**tRNA(Ile)-lysidine synthase (tilS) in Escherichia coli**

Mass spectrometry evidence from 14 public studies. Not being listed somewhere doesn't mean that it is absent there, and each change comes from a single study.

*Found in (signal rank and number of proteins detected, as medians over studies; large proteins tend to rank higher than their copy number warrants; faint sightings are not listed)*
cultured cells (Escherichia coli with Escherichia virus T7): #1200 of 2700 (1 study)
cultured cells: #1400 of 2300 (11 studies, middle half 1200 to 1400)
cultured cells (Escherichia coli with Escherichia phage hildybeyeler): #1600 of 2400 (1 study)

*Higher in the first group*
OOPS interphase (protein-RNA adducts) from UV-cross-linked Escherichia coli K-12 DH5α cells grown in M9LB medium | exponential phase vs lag phase | 1.4x (n=3)
OOPS interphase (protein-RNA adducts) from UV-cross-linked Escherichia coli K-12 DH5α cells grown in M9LB medium | early stationary phase vs exponential phase | 1.9x (n=3)

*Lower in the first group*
OOPS interphase (protein-RNA adducts) from UV-cross-linked Escherichia coli cells | RNase digestion vs no RNase | 3x (n=4)